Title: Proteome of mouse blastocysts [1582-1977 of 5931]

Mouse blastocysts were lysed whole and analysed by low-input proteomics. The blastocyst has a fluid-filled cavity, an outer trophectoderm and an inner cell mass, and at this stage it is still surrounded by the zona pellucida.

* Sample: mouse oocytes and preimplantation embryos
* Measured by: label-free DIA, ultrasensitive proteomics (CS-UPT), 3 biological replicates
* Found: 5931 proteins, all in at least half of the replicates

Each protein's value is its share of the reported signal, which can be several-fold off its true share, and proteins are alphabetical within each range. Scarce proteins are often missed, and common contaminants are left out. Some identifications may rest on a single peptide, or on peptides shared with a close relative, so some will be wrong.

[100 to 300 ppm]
* Abhd12 Lysophosphatidylserine lipase ABHD12 [Q99LR1]
* Acot9 Acyl-coenzyme A thioesterase 9, mitochondrial [Q9R0X4]
* Actr1a Alpha-centractin [P61164]
* Afg3l1 Mitochondrial inner membrane m-AAA protease component AFG3L1 [Q920A7]
* Aimp1 Aminoacyl tRNA synthase complex-interacting multifunctional protein 1 [P31230]
* Aimp2 Aminoacyl tRNA synthase complex-interacting multifunctional protein 2 [Q8R010]
* Anapc7 Anaphase-promoting complex subunit 7 [Q9WVM3]
* Ankfy1 Rabankyrin-5 [Q810B6]
* Atp6v0a1 V-type proton ATPase 116 kDa subunit a 1 [Q9Z1G4]
* Bnip3l BCL2/adenovirus E1B 19 kDa protein-interacting protein 3-like [Q9Z2F7]
* Btbd1 BTB/POZ domain-containing protein 1 [P58544]
* Bzw2 eIF5-mimic protein 1 [Q91VK1]
* Camk2d Calcium/calmodulin-dependent protein kinase type II subunit delta [Q6PHZ2]
* Cisd1 CDGSH iron-sulfur domain-containing protein 1 [Q91WS0]
* Clptm1 Putative lipid scramblase CLPTM1 [Q8VBZ3]
* Cops5 COP9 signalosome complex subunit 5 [O35864]
* Cops6 COP9 signalosome complex subunit 6 [O88545]
* Cox5b Cytochrome c oxidase subunit 5B, mitochondrial [P19536]
* Cpsf6 Cleavage and polyadenylation specificity factor subunit 6 [Q6NVF9]
* Csnk2a2 Casein kinase II subunit alpha' [O54833]
* Cst3 Cystatin-C [P21460]
* Cstf1 Cleavage stimulation factor subunit 1 [Q99LC2]
* Ctsz Cathepsin Z [Q9WUU7]
* Dnajc19 Mitochondrial import inner membrane translocase subunit TIM14 [Q9CQV7]
* Elac2 Zinc phosphodiesterase ELAC protein 2 [Q80Y81]
* Elob Elongin-B [P62869]
* Enah Protein enabled homolog [Q03173]
* Epb41l2 Band 4.1-like protein 2 [O70318]
* Epcam Epithelial cell adhesion molecule [Q99JW5]
* Esd S-formylglutathione hydrolase [Q9R0P3]
* Ewsr1 RNA-binding protein EWS [Q61545]
* Exosc3 Exosome complex component RRP40 [Q7TQK4]
* Exosc4 Exosome complex component RRP41 [Q921I9]
* Faf1 FAS-associated factor 1 [P54731]
* Flii Protein flightless-1 homolog [Q9JJ28]
* Gba1 Lysosomal acid glucosylceramidase [P17439]
* Gclm Glutamate--cysteine ligase regulatory subunit [O09172]
* Gfer FAD-linked sulfhydryl oxidase ALR [P56213]
* Gfus GDP-L-fucose synthase [P23591]
* Ghitm Growth hormone-inducible transmembrane protein [Q91VC9]
* Glmn Glomulin [Q8BZM1]
* Gpx1 Glutathione peroxidase 1 [P11352]
* Gspt1 Eukaryotic peptide chain release factor GTP-binding subunit ERF3A [Q8R050]
* Gtf2f1 General transcription factor IIF subunit 1 [Q3THK3]
* Gtf2f2 General transcription factor IIF subunit 2 [Q8R0A0]
* Gtse1 G2 and S phase-expressed protein 1 [Q8R080]
* Hic2 Hypermethylated in cancer 2 protein [Q9JLZ6]
* Hint2 Adenosine 5'-monophosphoramidase HINT2 [Q9D0S9]
* Hspbap1 HSPB1-associated protein 1 [Q8BK58]
* Ik Protein Red [Q9Z1M8]
* Isoc1 Isochorismatase domain-containing protein 1 [Q91V64]
* Itgav Integrin alpha-V [P43406]
* Lamtor1 Ragulator complex protein LAMTOR1 [Q9CQ22]
* Lnx2 Ligand of Numb protein X 2 [Q91XL2]
* Lrp2 Low-density lipoprotein receptor-related protein 2 [A2ARV4]
* Lsm4 U6 snRNA-associated Sm-like protein LSm4 [Q9QXA5]
* Luc7l Putative RNA-binding protein Luc7-like 1 [Q9CYI4]
* Map2k2 Dual specificity mitogen-activated protein kinase kinase 2 [Q63932]
* Map7 Ensconsin [O88735]
* Micos10 MICOS complex subunit Mic10 [Q7TNS2]
* Mif Macrophage migration inhibitory factor [P34884]
* Mrpl51 Large ribosomal subunit protein mL51 [Q9CPY1]
* Mtarc2 Mitochondrial amidoxime reducing component 2 [Q922Q1]
* Ndufa12 NADH dehydrogenase [ubiquinone] 1 alpha subcomplex subunit 12 [Q7TMF3]
* Ndufb6 NADH dehydrogenase [ubiquinone] 1 beta subcomplex subunit 6 [Q3UIU2]
* Nedd4l E3 ubiquitin-protein ligase NEDD4-like [Q8CFI0]
* Nif3l1 NIF3-like protein 1 [Q9EQ80]
* Nlrp9a NACHT, LRR and PYD domains-containing protein 9A [Q66X03]
* Nop14 Nucleolar protein 14 [Q8R3N1]
* Nucb1 Nucleobindin-1 [Q02819]
* Nudt21 Cleavage and polyadenylation specificity factor subunit 5 [Q9CQF3]
* Nup155 Nuclear pore complex protein Nup155 [Q99P88]
* Nutf2 Nuclear transport factor 2 [P61971]
* P4ha2 Prolyl 4-hydroxylase subunit alpha-2 [Q60716]
* Pacsin2 Protein kinase C and casein kinase substrate in neurons protein 2 [Q9WVE8]
* Pdpk1 3-phosphoinositide-dependent protein kinase 1 [Q9Z2A0]
* Pfn2 Profilin-2 [Q9JJV2]
* Pgm2 Phosphopentomutase [Q7TSV4]
* Pnkp Bifunctional polynucleotide phosphatase/kinase [Q9JLV6]
* Poldip3 Polymerase delta-interacting protein 3 [Q8BG81]
* Polr2k DNA-directed RNA polymerases I, II, and III subunit RPABC4 [Q63871]
* Prune1 Exopolyphosphatase PRUNE1 [Q8BIW1]
* Psmf1 Proteasome inhibitor PI31 subunit [Q8BHL8]
* Pus7 Pseudouridylate synthase 7 homolog [Q91VU7]
* Q80WR5 UPF0688 protein C1orf174 homolog
* Rabif Guanine nucleotide exchange factor MSS4 [Q91X96]
* Ranbp3 Ran-binding protein 3 [Q9CT10]
* Rbm26 RNA-binding protein 26 [Q6NZN0]
* Rtn4 Reticulon-4 [Q99P72]
* Sec13 Protein SEC13 homolog [Q9D1M0]
* Sirt5 NAD-dependent protein deacylase sirtuin-5, mitochondrial [Q8K2C6]
* Smap1 Stromal membrane-associated protein 1 [Q91VZ6]
* Snap23 Synaptosomal-associated protein 23 [O09044]
* Spag7 Sperm-associated antigen 7 [Q7TNE3]
* Srp19 Signal recognition particle 19 kDa protein [Q9D7A6]
* Srp9 Signal recognition particle 9 kDa protein [P49962]
* Syngr1 Synaptogyrin-1 [O55100]
* Tfap2c Transcription factor AP-2 gamma [Q61312]
* Timm17a Mitochondrial import inner membrane translocase subunit Tim17-A [Q9Z0V8]
* Tmco1 Calcium load-activated calcium channel [Q921L3]
* Tmem11 Transmembrane protein 11, mitochondrial [Q8BK08]
* Tomm22 Mitochondrial import receptor subunit TOM22 homolog [Q9CPQ3]
* Tsg101 Tumor susceptibility gene 101 protein [Q61187]
* Tsnax Translin-associated protein X [Q9QZE7]
* Ttc4 Tetratricopeptide repeat protein 4 [Q8R3H9]
* Twf1 Twinfilin-1 [Q91YR1]
* Txlna Alpha-taxilin [Q6PAM1]
* U2af1 Splicing factor U2AF 35 kDa subunit [Q9D883]
* Ube2o (E3-independent) E2 ubiquitin-conjugating enzyme UBE2O [Q6ZPJ3]
* Ubxn4 UBX domain-containing protein 4 [Q8VCH8]
* Ufl1 E3 UFM1-protein ligase 1 [Q8CCJ3]
* Upf2 Regulator of nonsense transcripts 2 [A2AT37]
* Usp15 Ubiquitin carboxyl-terminal hydrolase 15 [Q8R5H1]
* Usp9x Ubiquitin carboxyl-terminal hydrolase 9X [P70398]
* Vapb Vesicle-associated membrane protein-associated protein B [Q9QY76]
* Vps11 Vacuolar protein sorting-associated protein 11 homolog [Q91W86]
* Xpo7 Exportin-7 [Q9EPK7]
* Xrcc5 X-ray repair cross-complementing protein 5 [P27641]
* Znf638 Zinc finger protein 638 [Q61464]

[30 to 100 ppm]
* Aatf Protein AATF [Q9JKX4]
* Abcb7 Iron-sulfur clusters transporter ABCB7, mitochondrial [Q61102]
* Abcf3 ATP-binding cassette sub-family F member 3 [Q8K268]
* Abi1 Abl interactor 1 [Q8CBW3]
* Acad11 Acyl-CoA dehydrogenase family member 11 [Q80XL6]
* Acat2 Acetyl-CoA acetyltransferase, cytosolic [Q8CAY6]
* Acin1 Apoptotic chromatin condensation inducer in the nucleus [Q9JIX8]
* Adh5 Alcohol dehydrogenase class-3 [P28474]
* Adsl Adenylosuccinate lyase [P54822]
* Aebp2 Zinc finger protein AEBP2 [Q9Z248]
* Agfg1 Arf-GAP domain and FG repeat-containing protein 1 [Q8K2K6]
* Ahctf1 Protein ELYS [Q8CJF7]
* Akap8 A-kinase anchor protein 8 [Q9DBR0]
* Aldh1l1 Cytosolic 10-formyltetrahydrofolate dehydrogenase [Q8R0Y6]
* Ap1s1 AP-1 complex subunit sigma-1A [P61967]
* Apmap Adipocyte plasma membrane-associated protein [Q9D7N9]
* Arf4 ADP-ribosylation factor 4 [P61750]
* Arih1 E3 ubiquitin-protein ligase ARIH1 [Q9Z1K5]
* Arl8a ADP-ribosylation factor-like protein 8A [Q8VEH3]
* Armc1 Armadillo repeat-containing protein 1 [Q9D7A8]
* Arpp19 cAMP-regulated phosphoprotein 19 [P56212]
* Atl2 Atlastin-2 [Q6PA06]
* Atp13a3 Polyamine-transporting ATPase 13A3 [Q5XF89]
* Atp6ap2 Renin receptor [Q9CYN9]
* Bax Apoptosis regulator BAX [Q07813]
* Baz1b Tyrosine-protein kinase BAZ1B [Q9Z277]
* Bin2 Bridging integrator 2 [D3Z6Q9]
* Bop1 Ribosome biogenesis protein BOP1 [P97452]
* Bri3 Membrane protein BRI3 [P28662]
* Camsap3 Calmodulin-regulated spectrin-associated protein 3 [Q80VC9]
* Capg Macrophage-capping protein [P24452]
* Casc3 Protein CASC3 [Q8K3W3]
* Cc2d1a Coiled-coil and C2 domain-containing protein 1A [Q8K1A6]
* Cc2d1b Coiled-coil and C2 domain-containing protein 1B [Q8BRN9]
* Ccdc50 Coiled-coil domain-containing protein 50 [Q810U5]
* Cdk2 Cyclin-dependent kinase 2 [P97377]
* Cdk5 Cyclin-dependent kinase 5 [P49615]
* Chmp1b1 Charged multivesicular body protein 1B1 [Q99LU0]
* Chordc1 Cysteine and histidine-rich domain-containing protein 1 [Q9D1P4]
* Chuk Inhibitor of nuclear factor kappa-B kinase subunit alpha [Q60680]
* Ciao2a Cytosolic iron-sulfur assembly component 2A [Q9DCL2]
* Ckap5 Cytoskeleton-associated protein 5 [A2AGT5]
* Cluh Clustered mitochondria protein homolog [Q5SW19]
* Cmpk2 UMP-CMP kinase 2, mitochondrial [Q3U5Q7]
* Cnot2 CCR4-NOT transcription complex subunit 2 [Q8C5L3]
* Cnot9 CCR4-NOT transcription complex subunit 9 [Q9JKY0]
* Coasy Bifunctional coenzyme A synthase [Q9DBL7]
* Cops8 COP9 signalosome complex subunit 8 [Q8VBV7]
* Copz1 Coatomer subunit zeta-1 [P61924]
* Cpne1 Copine-1 [Q8C166]
* Csad Cysteine sulfinic acid decarboxylase [Q9DBE0]
* Cul4a Cullin-4A [Q3TCH7]
* Cyb5b Cytochrome b5 type B [Q9CQX2]
* Cyth2 Cytohesin-2 [P63034]
* Dcaf13 DDB1- and CUL4-associated factor 13 [Q6PAC3]
* Dctn1 Dynactin subunit 1 [O08788]
* Dctn2 Dynactin subunit 2 [Q99KJ8]
* Dcun1d1 DCN1-like protein 1 [Q9QZ73]
* Ddx52 Probable ATP-dependent RNA helicase DDX52 [Q8K301]
* Dppa4 Developmental pluripotency-associated protein 4 [Q8CCG4]
* Dync1li1 Cytoplasmic dynein 1 light intermediate chain 1 [Q8R1Q8]
* Eed Polycomb protein EED [Q921E6]
* Egln1 Egl nine homolog 1 [Q91YE3]
* Eif4e3 Eukaryotic translation initiation factor 4E type 3 [Q9DBB5]
* Emc2 ER membrane protein complex subunit 2 [Q9CRD2]
* Emg1 Ribosomal RNA small subunit methyltransferase NEP1 [O35130]
* Eno3 Beta-enolase [P21550]
* Epb41l5 Band 4.1-like protein 5 [Q8BGS1]
* Erh Enhancer of rudimentary homolog [P84089]
* Esyt1 Extended synaptotagmin-1 [Q3U7R1]
* Exosc5 Exosome complex component RRP46 [Q9CRA8]
* Faf2 FAS-associated factor 2 [Q3TDN2]
* Fam136a Protein FAM136A [Q9CR98]
* Fam98a Protein FAM98A [Q3TJZ6]
* Fcf1 rRNA-processing protein FCF1 homolog [Q9CTH6]
* Fermt2 Fermitin family homolog 2 [Q8CIB5]
* Flnc Filamin-C [Q8VHX6]
* Fxr2 RNA-binding protein FXR2 [Q9WVR4]
* Gapvd1 GTPase-activating protein and VPS9 domain-containing protein 1 [Q6PAR5]
* Gdap2 Ganglioside-induced differentiation-associated protein 2 [Q9DBL2]
* Gfpt1 Glutamine--fructose-6-phosphate aminotransferase [isomerizing] 1 [P47856]
* Ggt1 Glutathione hydrolase 1 proenzyme [Q60928]
* Gigyf2 GRB10-interacting GYF protein 2 [Q6Y7W8]
* Gnl2 Nucleolar GTP-binding protein 2 [Q99LH1]
* Golga5 Golgin subfamily A member 5 [Q9QYE6]
* Gpcpd1 Glycerophosphocholine phosphodiesterase GPCPD1 [Q8C0L9]
* H2bc18 Histone H2B type 2-B [Q64525]
* Heatr3 HEAT repeat-containing protein 3 [Q8BQM4]
* Hexa Beta-hexosaminidase subunit alpha [P29416]
* Hmg20a High mobility group protein 20A [Q9DC33]
* Hmgcl Hydroxymethylglutaryl-CoA lyase, mitochondrial [P38060]
* Hmgcs1 Hydroxymethylglutaryl-CoA synthase, cytoplasmic [Q8JZK9]
* Hnrnpll Heterogeneous nuclear ribonucleoprotein L-like [Q921F4]
* Hoxd11/Hoxa11/Hoxc11 Homeobox protein Hox-D11 [P23813]
* Hspa14 Heat shock 70 kDa protein 14 [Q99M31]
* Hspa1l Heat shock 70 kDa protein 1-like [P16627]
* Iap IgE-binding protein [P03975]
* Iars2 Isoleucine--tRNA ligase, mitochondrial [Q8BIJ6]
* Idh2 Isocitrate dehydrogenase [NADP], mitochondrial [P54071]
* Impa2 Inositol monophosphatase 2 [Q91UZ5]
* Incenp Inner centromere protein [Q9WU62]
* IntS13 Integrator complex subunit 13 [Q8QZV7]
* Ireb2 Iron-responsive element-binding protein 2 [Q811J3]
* Ivns1abp Influenza virus NS1A-binding protein homolog [Q920Q8]
* Jarid2 Protein Jumonji [Q62315]
* Jmjd6 Bifunctional arginine demethylase and lysyl-hydroxylase JMJD6 [Q9ERI5]
* Kdm3b Lysine-specific demethylase 3B [Q6ZPY7]
* Kgd4 Alpha-ketoglutarate dehydrogenase component 4 [Q9CQX8]
* Kif22 Kinesin-like protein KIF22 [Q3V300]
* Kif2c Kinesin-like protein KIF2C [Q922S8]
* Klf5 Krueppel-like factor 5 [Q9Z0Z7]
* Klhdc4 Kelch domain-containing protein 4 [Q921I2]
* Krr1 KRR1 small subunit processome component homolog [Q8BGA5]
* Lemd3 Inner nuclear membrane protein Man1 [Q9WU40]
* Lgals8 Galectin-8 [Q9JL15]
* Lig3 DNA ligase 3 [P97386]
* Lman2 Vesicular integral-membrane protein VIP36 [Q9DBH5]
* Lsm1 U6 snRNA-associated Sm-like protein LSm1 [Q8VC85]
* Lsm6 U6 snRNA-associated Sm-like protein LSm6 [P62313]
* Lsm7 U6 snRNA-associated Sm-like protein LSm7 [Q9CQQ8]
* Lsm8 U6 snRNA-associated Sm-like protein LSm8 [Q6ZWM4]
* Lyar Cell growth-regulating nucleolar protein [Q08288]
* Lypla1 Acyl-protein thioesterase 1 [P97823]
* Lypla2 Acyl-protein thioesterase 2 [Q9WTL7]
* Lyz1 Lysozyme C-1 [P17897]
* Mad1l1 Mitotic spindle assembly checkpoint protein MAD1 [Q9WTX8]
* Map2k1 Dual specificity mitogen-activated protein kinase kinase 1 [P31938]
* Mark2 Serine/threonine-protein kinase MARK2 [Q05512]
* Me1 NADP-dependent malic enzyme [P06801]
* Med17 Mediator of RNA polymerase II transcription subunit 17 [Q8VCD5]
* Mfap1a/Mfap1b Microfibrillar-associated protein 1A [C0HKD8]
* Mlf2 Myeloid leukemia factor 2 [Q99KX1]
* Mpc2 Mitochondrial pyruvate carrier 2 [Q9D023]
* Mrpl22 Large ribosomal subunit protein uL22m [Q8BU88]
* Mrpl28 Large ribosomal subunit protein bL28m [Q9D1B9]
* Mrpl38 Large ribosomal subunit protein mL38 [Q8K2M0]
* Mrpl47 Large ribosomal subunit protein uL29m [Q8K2Y7]
* Mrps28 Small ribosomal subunit protein bS1m [Q9CY16]
* Mrps33 Small ribosomal subunit protein mS33 [Q9D2R8]
* Mtf2 Metal-response element-binding transcription factor 2 [Q02395]
* Mtmr9 Myotubularin-related protein 9 [Q9Z2D0]
* Mtor Serine/threonine-protein kinase mTOR [Q9JLN9]
* Mtrex Exosome RNA helicase MTR4 [Q9CZU3]
* Myadm Myeloid-associated differentiation marker [O35682]
* Myo5b Unconventional myosin-Vb [P21271]
* Nae1 NEDD8-activating enzyme E1 regulatory subunit [Q8VBW6]
* Napa Alpha-soluble NSF attachment protein [Q9DB05]
* Ncapd2 Condensin complex subunit 1 [Q8K2Z4]
* Ndufa10 NADH dehydrogenase [ubiquinone] 1 alpha subcomplex subunit 10, mitochondrial [Q99LC3]
* Ndufb3 NADH dehydrogenase [ubiquinone] 1 beta subcomplex subunit 3 [Q9CQZ6]
* Ndufb4 NADH dehydrogenase [ubiquinone] 1 beta subcomplex subunit 4 [Q9CQC7]
* Ndufc2 NADH dehydrogenase [ubiquinone] 1 subunit C2 [Q9CQ54]
* Ndufs3 NADH dehydrogenase [ubiquinone] iron-sulfur protein 3, mitochondrial [Q9DCT2]
* Nemf Ribosome quality control complex subunit NEMF [Q8CCP0]
* Nfs1 Cysteine desulfurase [Q9Z1J3]
* Niban1 Protein Niban 1 [Q3UW53]
* Nifk MKI67 FHA domain-interacting nucleolar phosphoprotein [Q91VE6]
* Nob1 RNA-binding protein NOB1 [Q8BW10]
* Noc2l Nucleolar complex protein 2 homolog [Q9WV70]
* Nol10 Nucleolar protein 10 [Q5RJG1]
* Nrdc Nardilysin [Q8BHG1]
* Nsmce3 Non-structural maintenance of chromosomes element 3 homolog [Q9CPR8]
* Nudt9 ADP-ribose pyrophosphatase, mitochondrial [Q8BVU5]
* Nup35 Nucleoporin NUP35 [Q8R4R6]
* Nxf1 Nuclear RNA export factor 1 [Q99JX7]
* Pacrgl PACRG-like protein [Q9D3X5]
* Pbdc1 Protein PBDC1 [Q9D0B6]
* Pcyt1a Choline-phosphate cytidylyltransferase A [P49586]
* Pdap1 28 kDa heat- and acid-stable phosphoprotein [Q3UHX2]
* Pdcd10 Programmed cell death protein 10 [Q8VE70]
* Pdlim5 PDZ and LIM domain protein 5 [Q8CI51]
* Pdzk1 Na(+)/H(+) exchange regulatory cofactor NHE-RF3 [Q9JIL4]
* Pfkl ATP-dependent 6-phosphofructokinase, liver type [P12382]
* Phip PH-interacting protein [Q8VDD9]
* Pin4 Peptidyl-prolyl cis-trans isomerase NIMA-interacting 4 [Q9CWW6]
* Pithd1 PITH domain-containing protein 1 [Q8BWR2]
* Plac8 Placenta-specific gene 8 protein [Q9JI48]
* Plekhf2 Pleckstrin homology domain-containing family F member 2 [Q91WB4]
* Plpbp Pyridoxal phosphate homeostasis protein [Q9Z2Y8]
* Pnp Purine nucleoside phosphorylase [P23492]
* Pola2 DNA polymerase alpha subunit B [P33611]
* Pold1 DNA polymerase delta catalytic subunit [P52431]
* Poldip2 Polymerase delta-interacting protein 2 [Q91VA6]
* Polr1b DNA-directed RNA polymerase I subunit RPA2 [P70700]
* Polr2f DNA-directed RNA polymerases I, II, and III subunit RPABC2 [P61219]
* Ppig Peptidyl-prolyl cis-trans isomerase G [A2AR02]
* Ppip5k2 Inositol hexakisphosphate and diphosphoinositol-pentakisphosphate kinase 2 [Q6ZQB6]
* Ppp1cc Serine/threonine-protein phosphatase PP1-gamma catalytic subunit [P63087]
* Ppp4r3b Serine/threonine-protein phosphatase 4 regulatory subunit 3B [Q922R5]
* Prkar1a cAMP-dependent protein kinase type I-alpha regulatory subunit [Q9DBC7]
* Prpf40a Pre-mRNA-processing factor 40 homolog A [Q9R1C7]
* Prrc2b Protein PRRC2B [Q7TPM1]
* Psmg2 Proteasome assembly chaperone 2 [Q9EST4]
* Psrc1 Proline/serine-rich coiled-coil protein 1 [Q9D0P7]
* Ptgfrn Prostaglandin F2 receptor negative regulator [Q9WV91]
* Ptms Parathymosin [Q9D0J8]
* Ptpa Serine/threonine-protein phosphatase 2A activator [P58389]
* Ptpn23 Tyrosine-protein phosphatase non-receptor type 23 [Q6PB44]
* Ptrh2 Peptidyl-tRNA hydrolase 2, mitochondrial [Q8R2Y8]
* Q3UE31 Uncharacterized protein KIAA0930 homolog
* Raver1 Ribonucleoprotein PTB-binding 1 [Q9CW46]
* Rbpms2 RNA-binding protein with multiple splicing 2 [Q8VC52]
* Relch RAB11-binding protein RELCH [Q148V7]
* Rer1 Protein RER1 [Q9CQU3]
* Rfc2 Replication factor C subunit 2 [Q9WUK4]
* Rhot2 Mitochondrial Rho GTPase 2 [Q8JZN7]
* Rif1 Telomere-associated protein RIF1 [Q6PR54]
* Rnpep Aminopeptidase B [Q8VCT3]
* Rnps1 RNA-binding protein with serine-rich domain 1 [Q99M28]
* Rpf1 Ribosome production factor 1 [Q7TND5]
* Rpp30 Ribonuclease P protein subunit p30 [O88796]
* Rps19bp1 Active regulator of SIRT1 [Q8C6B9]
* Rrp15 RRP15-like protein [Q9CYX7]
* Rrp7a Ribosomal RNA-processing protein 7 homolog A [Q9D1C9]
* S100a9 Protein S100-A9 [P31725]
* Safb2 Scaffold attachment factor B2 [Q80YR5]
* Sar1a Small COPII coat GTPase SAR1A [P36536]
* Sars2 Serine--tRNA ligase, mitochondrial [Q9JJL8]
* Scaf4 SR-related and CTD-associated factor 4 [Q7TSH6]
* Scaf8 SR-related and CTD-associated factor 8 [Q6DID3]
* Scamp4 Secretory carrier-associated membrane protein 4 [Q9JKV5]
* Sec16a Protein transport protein Sec16A [E9QAT4]
* Senp3 Sentrin-specific protease 3 [Q9EP97]
* Serf2 Small EDRK-rich factor 2 [P84102]
* Sf3a2 Splicing factor 3A subunit 2 [Q62203]
* Shcbp1 SHC SH2 domain-binding protein 1 [Q9Z179]
* Ski Ski oncogene [Q60698]
* Skic8 Superkiller complex protein 8 [Q9ERF3]
* Slc25a22 Mitochondrial glutamate carrier 1 [Q9D6M3]
* Slc2a1 Solute carrier family 2, facilitated glucose transporter member 1 [P17809]
* Slit2 Slit homolog 2 protein [Q9R1B9]
* Sltm SAFB-like transcription modulator [Q8CH25]
* Smarcad1 SWI/SNF-related matrix-associated actin-dependent regulator of chromatin subfamily A containing DEAD/H box 1 [Q04692]
* Smpd4 Sphingomyelin phosphodiesterase 4 [Q6ZPR5]
* Son Protein SON [Q9QX47]
* Srek1 Splicing regulatory glutamine/lysine-rich protein 1 [Q8BZX4]
* Srp14 Signal recognition particle 14 kDa protein [P16254]
* Ssr1 Translocon-associated protein subunit alpha [Q9CY50]
* Ssu72 RNA polymerase II subunit A C-terminal domain phosphatase SSU72 [Q9CY97]
* Strada STE20-related kinase adapter protein alpha [Q3UUJ4]
* Stxbp2 Syntaxin-binding protein 2 [Q64324]
* Surf4 Surfeit locus protein 4 [Q64310]
* Sypl1 Synaptophysin-like protein 1 [O09117]
* Taf7 Transcription initiation factor TFIID subunit 7 [Q9R1C0]
* Timm10 Mitochondrial import inner membrane translocase subunit Tim10 [P62073]
* Tln2 Talin-2 [Q71LX4]
* Tm9sf3 Transmembrane 9 superfamily member 3 [Q9ET30]
* Tmem256 Transmembrane protein 256 [Q5F285]
* Tpx2 Targeting protein for Xklp2 [A2APB8]
* Trmt1 tRNA (guanine(26)-N(2))-dimethyltransferase [Q3TX08]
* Trmt11 tRNA (guanine(10)-N(2))-methyltransferase TRMT11 [Q9CWH5]
* Ttll12 Tubulin--tyrosine ligase-like protein 12 [Q3UDE2]
* Tut1 Speckle targeted PIP5K1A-regulated poly(A) polymerase [Q8R3F9]
* Ube2l3 Ubiquitin-conjugating enzyme E2 L3 [P68037]
* Ube2s Ubiquitin-conjugating enzyme E2 S [Q921J4]
* Unc119b Protein unc-119 homolog B [Q8C4B4]
* Upp1 Uridine phosphorylase 1 [P52624]
* Uqcc2 Ubiquinol-cytochrome c reductase complex assembly factor 2 [Q9CQY6]
* Utp3 Something about silencing protein 10 [Q9JI13]
* Vamp8 Vesicle-associated membrane protein 8 [O70404]
* Vmp1 Vacuole membrane protein 1 [Q99KU0]
* Vti1b Vesicle transport through interaction with t-SNAREs homolog 1B [O88384]
* Wars1 Tryptophan--tRNA ligase, cytoplasmic [P32921]
* Wdr13 WD repeat-containing protein 13 [Q91V09]
* Wdr43 WD repeat-containing protein 43 [Q6ZQL4]
* Wdr48 WD repeat-containing protein 48 [Q8BH57]
* Wdr82 WD repeat-containing protein 82 [Q8BFQ4]
* Wsb1 WD repeat and SOCS box-containing protein 1 [O54927]
* Wtap Pre-mRNA-splicing regulator WTAP [Q9ER69]
* Wwc2 Protein WWC2 [Q6NXJ0]
* Xab2 Pre-mRNA-splicing factor SYF1 [Q9DCD2]
* Xpnpep1 Xaa-Pro aminopeptidase 1 [Q6P1B1]
* Yrdc Threonylcarbamoyl-AMP synthase [Q3U5F4]
* Zmym4 Zinc finger MYM-type protein 4 [A2A791]
* Znf296 Zinc finger protein 296 [E9Q6W4]
* Znhit3 Zinc finger HIT domain-containing protein 3 [Q9CQK1]
* Zyx Zyxin [Q62523]